# Eef1d (Elongation factor 1-delta), Rattus norvegicus

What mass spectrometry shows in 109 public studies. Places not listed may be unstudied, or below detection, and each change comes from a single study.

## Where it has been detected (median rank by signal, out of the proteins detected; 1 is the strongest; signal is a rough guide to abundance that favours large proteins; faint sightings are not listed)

- RCS cells; #45 of 3400 (1 study)
- heart primordium; #85 of 7200 (1 study)
- primitive heart tube; #100 of 7100 (1 study)
- spermatids; #81 of 4200 (1 study)
- spermatocytes; #85 of 4300 (1 study)
- Sertoli cells; #89 of 4400 (1 study)
- cultured neuronal cells; #120 of 6300 (1 study)
- cardiac fibroblasts; #87 of 2800 (1 study)
- PC12 cells; #120 of 3600 (3 studies, 89 to 1400)
- submandibular gland; #160 of 4700 (1 study)
- NR8383 macrophages; #89 of 1300 (1 study)
- INS-1 cells; #180 of 5000 (1 study)
- NR8383 cells; #160 of 3700 (2 studies, 110 to 210)
- thymus; #180 of 3800 (1 study)
- testis; #170 of 2900 (2 studies, 160 to 180)
- spleen; #160 of 2600 (1 study)
- astrocytes; #160 of 2200 (2 studies, 90 to 220)
- prostate; #210 of 3900 (1 study)
- INS-1E cells; #280 of 6300 (2 studies, 210 to 350)
- cardiomyocytes; #220 of 3500 (4 studies, 130 to 320)
- atrial cardiomyocytes; #270 of 4400 (1 study)
- lung; #340 of 6400 (2 studies, 320 to 360)
- C6 cells; #140 of 1100 (2 studies, 74 to 200)
- INS-1 832/13 cells; #240 of 3200 (1 study)
- right atrium; #330 of 5700 (1 study)
- bone marrow mesenchymal stromal cells; #400 of 7300 (1 study)
- left atrium; #350 of 5600 (1 study)
- left ventricle; #380 of 5400 (1 study)
- skeletal muscle; #220 of 1700 (1 study)
- cortical neurons; #320 of 3300 (2 studies, 260 to 370)
- trigeminal ganglion; #460 of 4800 (1 study)
- neurointermediate lobe of pituitary; #580 of 7800 (1 study)
- muscle; #260 of 1400 (1 study)
- heart ventricle; #320 of 2100 (1 study)
- right ventricle; #400 of 3200 (2 studies, 330 to 460)
- liver; #420 of 3300 (12 studies, middle half 310 to 500)
- tibialis anterior muscle; #190 of 640 (1 study)
- periodontal ligament; #180 of 600 (1 study)
- ovary; #420 of 2400 (1 study)
- cardiomyocyte-neuron co-culture; #440 of 2500 (1 study)
- colon; #380 of 1800 (1 study)
- skin; #250 of 780 (1 study)
- kidney tubules; #720 of 5900 (1 study)
- glomerulus; #740 of 6200 (1 study)
- spinal cord; #720 of 5500 (4 studies, 620 to 1400)
- kidney; #700 of 5100 (4 studies, 430 to 940)
- plantaris muscle; #340 of 1100 (1 study)
- heart; #480 of 2100 (13 studies, middle half 380 to 510)
- intestinal fluid; #230 of 480 (1 study)
- bronchoalveolar lavage fluid; #230 of 470 (1 study)
- primary hepatocytes; #520 of 2200 (1 study)
- heart left ventricle; #650 of 3400 (3 studies, 340 to 1100)
- brain; #620 of 3100 (6 studies, 280 to 1100)
- gastrocnemius muscle; #230 of 400 (1 study)
- oligodendrocyte precursor cells; #680 of 3400 (1 study)
- spinal dorsal horn; #510 of 1700 (1 study)
- frontal cortex; #1000 of 6700 (1 study)
- neocortex; #760 of 3300 (1 study)
- visual cortex; #580 of 1900 (1 study)
- ependymal cells; #480 of 1100 (1 study)
- medial amygdala; #990 of 4500 (1 study)
- hippocampus; #980 of 4200 (10 studies, middle half 710 to 1200)
- retina; #400 of 690 (1 study)
- cerebral cortex; #1100 of 3900 (1 study)
- nucleus accumbens; #1300 of 5900 (2 studies, 1200 to 1500)
- cerebrospinal fluid; #550 of 990 (1 study)
- cerebellum molecular layer; #1400 of 5100 (1 study)
- cerebellar white matter; #1400 of 4900 (1 study)
- lateral septum; #1200 of 3800 (1 study)
- biotube graft; #1000 of 1600 (1 study)
- medial prefrontal cortex; #2700 of 4500 (1 study)

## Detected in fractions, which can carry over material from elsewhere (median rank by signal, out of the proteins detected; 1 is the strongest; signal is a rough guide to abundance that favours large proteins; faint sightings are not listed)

- INS-1E cells, membranes; #160 of 9300 (1 study)
- INS-1E cells, cytoplasm; #250 of 6800 (1 study)
- spermatids, manchette; #130 of 1700 (1 study)
- NR8383 cells, culture medium; #130 of 780 (1 study)
- NR8383 macrophages, culture medium; #120 of 540 (1 study)
- PC12 cells, culture medium; #330 of 1600 (2 studies, 300 to 360)
- cultured neuronal cells, culture medium; #480 of 2900 (1 study)
- outer renal cortex, depleted of abundant proteins; #400 of 1500 (1 study)
- juxtamedullary renal cortex, depleted of abundant proteins; #430 of 1500 (1 study)
- right ventricle, mitochondria; #590 of 2500 (1 study)
- INS-1E cells, nucleus; #1200 of 9300 (1 study)
- frontal cortex, synaptosomes; #1600 of 6700 (1 study)
- L6 myoblasts, membranes; #1600 of 6200 (1 study)

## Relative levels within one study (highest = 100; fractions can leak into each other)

- skeletal muscle 100, liver 86, spleen 79, testis 73, down to brain 27
- fractions of INS-1E cells: membranes 100, cytoplasm 81, whole 43, nucleus 15

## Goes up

- angiotumoroid (tumor cells plus microvascular fragments) vs microvascular fragment spheroid, in angiotumoroids of primary rat breast tumor cells co-cultured with adipose-derived microvascular fragments in low-attachment culture vs spheroids of rat adipose-derived microvascular fragments grown in low-attachment culture: 1.7-fold (n=4)
- MCAO with 14 days reperfusion vs sham, in right cerebral cortex of adult rats: 1.7-fold (n=4)
- 3 days of differentiation vs undifferentiated myoblasts, in membrane-enriched fraction of rat L6 myoblast cell line differentiated into myotubes: 1.5-fold (n=3)
- 7-day myotubes vs undifferentiated myoblasts, in membrane-enriched fraction of rat L6 myoblast cell line differentiated into myotubes: 2.3-fold (n=3)

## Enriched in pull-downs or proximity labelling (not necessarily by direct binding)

- biotinylated (+H2O2) vs non-activated (-H2O2) Cavβ2b-APEX2 pull-down, in streptavidin pull-downs from adult rat cardiomyocytes expressing Cavβ2b-V5-APEX2, treated with biotin-phenol: quantified only in with H2O2 (n=3)

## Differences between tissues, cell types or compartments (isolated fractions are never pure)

- membrane fraction vs total lysate, in Rattus norvegicus INS-1E cells: 1.9-fold higher (n=3)
- nucleus vs total lysate, in Rattus norvegicus INS-1E cells: 3-fold lower (n=3)
- liver vs brain, in Rattus norvegicus: 3-fold higher (n=8, technical repeats)
- skeletal muscle vs heart, in Rattus norvegicus: 2.3-fold higher (n=8, technical repeats)

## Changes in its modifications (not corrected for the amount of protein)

- S60 phosphorylation (Q68FR9): thapsigargin vs untreated, in differentiated rat L6 myotubes: 5.7-fold higher (n=4)